Protein abundance in human THP-1 monocytic cells infected with Semliki Forest virus [1-547 of 4930]

THP-1 human monocytic leukaemia cells were infected with Semliki Forest virus for 24 h at MOI 1. Semliki Forest virus is a positive-strand RNA alphavirus whose replication shuts down host transcription and translation.

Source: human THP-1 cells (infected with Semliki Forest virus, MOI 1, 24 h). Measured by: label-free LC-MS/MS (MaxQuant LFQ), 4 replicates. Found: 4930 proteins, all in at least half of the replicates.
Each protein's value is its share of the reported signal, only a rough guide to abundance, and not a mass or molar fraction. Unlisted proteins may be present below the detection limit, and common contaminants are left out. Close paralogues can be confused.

ACTG1: 2.7%; CAP1: 2.1%; EEF1A1/EEF1A1P5: 1.3%; HSP90AB1: 1.2%; HSPA8: 0.88%; ENO1: 0.84%; H4C1: 0.84%; MYH9: 0.81%; H3C1/H3-4/H3-5: 0.8%; EEF2: 0.77%; TUBB4B: 0.75%; ALDOA: 0.72%; TUBA1B: 0.69%; HSPD1: 0.68%.
GAPDH: 0.64%; H2BC21/H2BC3/H2BC17/…: 0.64%; P4HB: 0.51%; H2AX/H2AC1: 0.5%; HSPA9: 0.49%; PFN1: 0.48%; FASN: 0.48%; ATP5F1B: 0.47%; HNRNPU: 0.47%; CA2: 0.42%; NPM1: 0.42%; HSP90AA1: 0.39%; LDHA: 0.39%; CLTC: 0.38%.
PRKDC: 0.38%; MDH2: 0.38%; LCP1: 0.38%; ATP5F1A: 0.38%; HNRNPA2B1: 0.37%; GSN: 0.37%; H2AC20/H2AC18: 0.36%; PGK1: 0.36%; PPIA: 0.36%; LMNA: 0.35%; CLIC1: 0.33%; PKM: 0.33%; ACTN4: 0.33%; MSN: 0.32%.
HSPA5: 0.32%; CALR: 0.31%; CFL1: 0.3%; HNRNPK: 0.3%; SLC25A6: 0.3%; LGALS1: 0.29%; HSP90B1: 0.29%; PDIA3: 0.29%; EIF4A1: 0.28%; HNRNPA1: 0.27%; CORO1A: 0.26%; LMNB1: 0.26%; HNRNPM: 0.26%; DHX9: 0.25%.
RPL4: 0.25%; RPS27A: 0.25%; CCT8: 0.25%; HSPB1: 0.25%; TPM3: 0.25%; XRCC5: 0.25%; CANX: 0.24%; GANAB: 0.24%; LRPPRC: 0.24%; NCL: 0.24%; CCT3: 0.23%; PHGDH: 0.23%; PRDX1: 0.22%; XRCC6: 0.22%.
RPS4X: 0.22%; HNRNPH1: 0.22%; VIM: 0.22%; H1-5: 0.22%; CCT5: 0.22%; RPS3: 0.22%; TLN1: 0.22%; PGAM1: 0.21%; VDAC1: 0.21%; EEF1G: 0.21%; RPSA: 0.21%; TCP1: 0.21%; CTPS1: 0.21%; H1-2: 0.21%.
YWHAE: 0.21%; TARS1: 0.21%; CAT: 0.2%; AHNAK: 0.2%; RPL7: 0.2%; RPL7A: 0.2%; VCP: 0.2%; EPRS1: 0.2%; RPS9: 0.2%; RPS3A: 0.19%; LDHB: 0.19%; HNRNPC: 0.19%; IQGAP1: 0.19%; RPL6: 0.19%.
RPL3: 0.19%; ACLY: 0.19%; CCT2: 0.19%; TUBB: 0.19%; CCT6A: 0.18%; HMGB1/HMGB1P1: 0.18%; NME2: 0.18%; RPS8: 0.18%; RNH1: 0.18%; RPS16: 0.18%; IDH2: 0.18%; HNRNPL: 0.18%; CCT4: 0.17%; RPS2: 0.17%.
RPS18: 0.17%; TKT: 0.17%; PTBP1: 0.17%; H2AZ2/H2AZ1: 0.17%; KPNB1: 0.17%; RPS11: 0.17%; DDX5: 0.17%; CCT7: 0.16%; TRIM28: 0.16%; PGD: 0.16%; PNP: 0.16%; RPLP0/RPLP0P6: 0.16%; TAGLN2: 0.16%; PABPC1: 0.16%.
PA2G4: 0.16%; EEF1D: 0.16%; SAMHD1: 0.16%; SFPQ: 0.16%; RACK1: 0.16%; NNT: 0.15%; YWHAZ: 0.15%; HSPA4: 0.15%; RAN: 0.15%; MATR3: 0.15%; DYNC1H1: 0.15%; VARS1: 0.15%; TPI1: 0.15%; YBX1: 0.15%.
SHMT2: 0.15%; RPS5: 0.15%; ACTC1/ACTA2/ACTG2/…: 0.15%; MACROH2A1: 0.14%; ANXA4: 0.14%; GPI: 0.14%; ACTR3: 0.14%; UBA1: 0.14%; CES1: 0.14%; ANXA6: 0.14%; RPL10/RPL10L: 0.14%; RPL5: 0.14%; HADHA: 0.14%; TUFM: 0.14%.
RPS6: 0.14%; ANXA2/ANXA2P2: 0.14%; RPL13: 0.14%; SYNCRIP: 0.14%; PARK7: 0.13%; EIF3A: 0.13%; RPL10A: 0.13%; GLO1: 0.13%; PARP1: 0.13%; RPS7: 0.13%; ANXA5: 0.13%; PPP2R1A: 0.13%; GDI2: 0.13%; ACTN1: 0.13%.
CS: 0.13%; DDX39B: 0.13%; HNRNPD: 0.13%; PCBP1: 0.12%; STIP1: 0.12%; COPA: 0.12%; HSPE1: 0.12%; ANXA1: 0.12%; RPL15: 0.12%; RPLP2: 0.12%; RPL8: 0.12%; RPL23A: 0.12%; SUB1: 0.12%; WDR1: 0.12%.
ACTR2: 0.12%; RPN1: 0.12%; PRDX3: 0.11%; SERBP1: 0.11%; MCM6: 0.11%; NONO: 0.11%; ZMPSTE24: 0.11%; S100A6: 0.11%; PPIB: 0.11%; ARHGDIB: 0.11%; ILF3: 0.11%; RPL9: 0.11%; MTHFD1: 0.11%; ARPC1B: 0.11%.
MYL6: 0.11%; EIF5A/EIF5AL1/EIF5A2: 0.11%; SDHA: 0.11%; PDIA6: 0.11%; CAPZB: 0.11%; HSPH1: 0.11%; MCM4: 0.1%; IMMT: 0.1%; C1QBP: 0.1%; RPL17: 0.1%; TALDO1: 0.1%; PLEC: 0.1%; NASP: 0.1%; VDAC2: 0.1%.
DDX3X: 0.1%; RPS14: 0.1%; RPS12: 0.1%; RPL18: 0.1%; IARS1: 0.1%; IMPDH2: 0.1%; ARPC2: 0.1%; YWHAG: 0.1%; CACYBP: 0.099%; HYOU1: 0.099%; PRKCSH: 0.099%; PYCARD: 0.098%; CAPZA1: 0.098%; EEF1B2: 0.098%.
MCM5: 0.097%; MCM3: 0.097%; SLC25A3: 0.095%; PDIA4: 0.095%; AK2: 0.094%; SRSF3: 0.094%; DDX21: 0.094%; RPL14: 0.094%; VDAC3: 0.092%; MDH1: 0.092%; UQCRC2: 0.091%; YARS1: 0.091%; WARS1: 0.09%; MCM7: 0.09%.
HADHB: 0.089%; Structural polyprotein (P03315) from Semliki forest virus: 0.089%; HNRNPA3: 0.089%; ARPC4: 0.088%; HSD17B4: 0.088%; RPS10: 0.088%; SNRNP200: 0.087%; AHCY: 0.087%; RPL11: 0.087%; RPS25: 0.086%; YWHAB: 0.086%; DLD: 0.086%; PRPF8: 0.085%; FSCN1: 0.085%.
TPT1: 0.085%; RPL26: 0.085%; RPL18A: 0.085%; APEX1: 0.085%; SET: 0.084%; CALM3/CALM2/CALM1: 0.084%; FABP5: 0.084%; CSE1L: 0.083%; GNAI2: 0.083%; MCM2: 0.083%; RPL13A: 0.082%; PSMA5: 0.082%; PRDX6: 0.082%; ACAT1: 0.082%.
RPS13: 0.082%; PSME1: 0.081%; DARS1: 0.081%; PHB2: 0.08%; SND1: 0.08%; EIF4G1: 0.079%; EIF2S3/EIF2S3B: 0.078%; PCBP2: 0.078%; GSTP1: 0.078%; TXN: 0.078%; RPS15A: 0.077%; UQCRC1: 0.077%; PSMA1: 0.077%; ATP5PO: 0.077%.
ERP29: 0.076%; EZR: 0.076%; HP1BP3: 0.076%; SRSF1: 0.075%; SUPT16H: 0.075%; KHSRP: 0.075%; GLUD1: 0.075%; COPB1: 0.075%; RPL30: 0.075%; PSME2: 0.074%; RPL12: 0.074%; RPL28: 0.073%; ERP44: 0.073%; EIF4A3: 0.073%.
ATP1A1: 0.073%; LARS1: 0.072%; ATIC: 0.072%; DIAPH1: 0.072%; S100A4: 0.072%; RPL27: 0.071%; RPL32: 0.071%; DHX15: 0.071%; RHOA: 0.071%; PPA2: 0.07%; RPL24: 0.07%; NSF: 0.07%; PSMD2: 0.07%; ACO2: 0.07%.
PABPC4: 0.069%; COPG1: 0.069%; SF3B1: 0.069%; CSDE1: 0.069%; LAP3: 0.069%; ATP5F1C: 0.069%; RPS19: 0.069%; HSPA1A/HSPA1B: 0.068%; ATP5PB: 0.068%; RPL19: 0.068%; FH: 0.068%; TNPO1: 0.067%; AARS1: 0.067%; ETFA: 0.067%.
G3BP1: 0.067%; TRAP1: 0.067%; RPL35A: 0.066%; PHB1: 0.066%; KARS1: 0.066%; ANP32A: 0.066%; PDCD6IP: 0.065%; GARS1: 0.065%; RARS1: 0.065%; RPS15: 0.065%; RCC2: 0.064%; RPL27A: 0.064%; SCP2: 0.064%; GART: 0.064%.
CAPG: 0.064%; CHD4: 0.063%; ECHS1: 0.063%; DDB1: 0.063%; FERMT3: 0.063%; HMGA1: 0.063%; RPL23: 0.063%; RPS17: 0.063%; PPP1CA: 0.063%; RPS26/RPS26P11: 0.062%; SF3B3: 0.062%; Polyprotein P1234 (P08411) from Semliki forest virus: 0.062%; FLNB: 0.062%; DDX17: 0.062%.
DECR1: 0.062%; TPR: 0.061%; LRRC59: 0.061%; RBM14: 0.061%; ITGB2: 0.06%; ATP6V1A: 0.06%; GNB2: 0.059%; SSB: 0.059%; QARS1: 0.059%; COX5A: 0.059%; ASS1: 0.059%; RBBP7: 0.059%; RPL35: 0.058%; RPS20: 0.058%.
PRPF19: 0.058%; KHDRBS1: 0.058%; MAT2A: 0.058%; RPL29: 0.058%; SARS1: 0.058%; SOD1: 0.058%; XPO1: 0.057%; OLA1: 0.056%; RPLP1: 0.056%; GCN1: 0.056%; PTPN6: 0.056%; HSD17B10: 0.055%; PPIH: 0.055%; HNRNPF: 0.055%.
EIF2S1: 0.055%; PAICS: 0.055%; SLC25A1: 0.055%; FUBP1: 0.055%; SMARCA5: 0.055%; VCL: 0.054%; PSAP: 0.054%; NSUN2: 0.054%; S100A11: 0.054%; PSMB1: 0.054%; EIF3C/EIF3CL: 0.054%; TOP1: 0.054%; EFTUD2: 0.053%; PSMD11: 0.053%.
PSMA6: 0.053%; PSMD3: 0.053%; MIF: 0.053%; GRB2: 0.053%; RPL22: 0.053%; ACADVL: 0.052%; FUS: 0.052%; HNRNPA0: 0.052%; BANF1: 0.052%; HDGF: 0.052%; ARHGDIA: 0.052%; TMSB4X: 0.052%; SNRNP70: 0.052%; HNRNPR: 0.052%.
PEBP1: 0.052%; FEN1: 0.051%; COX4I1: 0.051%; ZYX: 0.051%; RTCB: 0.051%; DDX46: 0.051%; TUBB6: 0.05%; EIF3B: 0.05%; RBMX: 0.05%; GMPS: 0.05%; SRSF7: 0.05%; ATAD3A/ATAD3B: 0.05%; STMN1: 0.05%; RBBP4: 0.05%.
PPA1: 0.05%; ARHGEF2: 0.05%; SF3A1: 0.05%; RPN2: 0.049%; RPL31: 0.049%; EIF3M: 0.049%; RUVBL2: 0.049%; HMGB2: 0.049%; ARPC3: 0.049%; IPO7: 0.049%; LONP1: 0.049%; PSMA7: 0.049%; CAD: 0.049%; NUDC: 0.049%.
RPS23: 0.048%; ADAR: 0.048%; DDOST: 0.048%; PRDX2: 0.048%; CYRIB: 0.048%; SRRM2: 0.048%; ATP5MG: 0.048%; NACA: 0.048%; RAC2: 0.048%; HNRNPAB: 0.048%; MYL12A: 0.047%; NUP155: 0.047%; GOT2: 0.047%; CAND1: 0.047%.
RPL34: 0.047%; EIF3E: 0.047%; ECH1: 0.047%; ATP6V1B2: 0.047%; COPB2: 0.047%; TPP2: 0.047%; RPL21: 0.046%; TMPO: 0.046%; YWHAQ: 0.046%; SSRP1: 0.046%; EIF2S2: 0.046%; PYGL: 0.046%; HINT1: 0.046%; AP2B1: 0.045%.
SNRPD1: 0.045%; NARS1: 0.045%; CYB5R3: 0.045%; ST13/ST13P5/ST13P4: 0.045%; EIF3L: 0.045%; CDC37: 0.045%; TRA2B: 0.045%; ESYT1: 0.044%; THRAP3: 0.044%; DNAJA1: 0.044%; NAA15: 0.044%; CAPRIN1: 0.044%; GTF2I: 0.044%; SF3B2: 0.043%.
DDX1: 0.043%; EIF3F: 0.043%; RNPEP: 0.043%; U2AF2: 0.043%; DUT: 0.043%; RPS27L: 0.043%; TDRD7: 0.043%; PRMT1: 0.043%; NUCB2: 0.042%; NOP56: 0.042%; HMGN2: 0.042%; PSMC2: 0.042%; SNRPB: 0.042%; HNRNPUL1: 0.042%.
SLC3A2: 0.042%; RANBP1: 0.042%; COLGALT1: 0.042%; ELAVL1: 0.042%; NUMA1: 0.042%; ARCN1: 0.042%; RAB1A: 0.042%; BASP1: 0.041%; HADH: 0.041%; KIF5B: 0.041%; UGGT1: 0.041%; RAB7A: 0.041%; IPO5: 0.041%; VAPA: 0.041%.
SRSF6: 0.041%; PSMD1: 0.041%; SRRT: 0.041%; GPD2: 0.04%; ATP5PD: 0.04%; VPS35: 0.04%; EIF3I: 0.04%; DPYSL2: 0.04%; CYC1: 0.04%; PTMA: 0.04%; COTL1: 0.04%; RPS24: 0.04%; HUWE1: 0.04%; ILF2: 0.04%.
UPF1: 0.04%; SRSF2: 0.039%; PSMA3: 0.039%; SQOR: 0.039%; PLIN3: 0.039%; RAB11B: 0.039%; G6PD: 0.039%; SERPINH1: 0.038%; MTA2: 0.038%; PSAT1: 0.038%; MYO1F: 0.038%; PAK2: 0.038%; RUVBL1: 0.038%; GPX1: 0.038%.
MAGOHB: 0.038%; RANBP2: 0.038%; PSMC5: 0.038%; CRIP1: 0.038%; EIF3D: 0.037%; PFKP: 0.037%; TBCA: 0.037%; ANP32B: 0.037%; ABCE1: 0.037%; NRDC: 0.037%; HNRNPUL2: 0.037%; SRP14: 0.037%; PSMB3: 0.037%; ATL3: 0.037%.
APRT: 0.037%.

Actin, CAP1, elongation factors, chaperones and glycolytic enzymes lead the list. Histones rank relatively high, which may reflect loss of less stable proteins in infected cells.